== At1g73090, Uncharacterized protein At1g73090 in Arabidopsis thaliana ==

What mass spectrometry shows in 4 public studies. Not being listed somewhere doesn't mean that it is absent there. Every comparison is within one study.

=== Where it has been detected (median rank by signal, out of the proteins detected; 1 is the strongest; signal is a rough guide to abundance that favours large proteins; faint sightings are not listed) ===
* seedling	rank 4000 of 6100 (2 studies, 4000 to 4100)
* whole plant	rank 5600 of 10000 (1 study)

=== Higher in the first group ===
* Arabidopsis thaliana Col-0 plants | nitrogen starvation vs control with nitrogen | 3.9× (n=4)

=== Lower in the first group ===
* Arabidopsis thaliana plants | carbon starvation vs control with carbon, in atg5 knockout | 5.1× (n=4)
* Arabidopsis thaliana plants | nitrogen starvation vs control with nitrogen, in atg5 knockout | quantified only in atg5 control (n=4)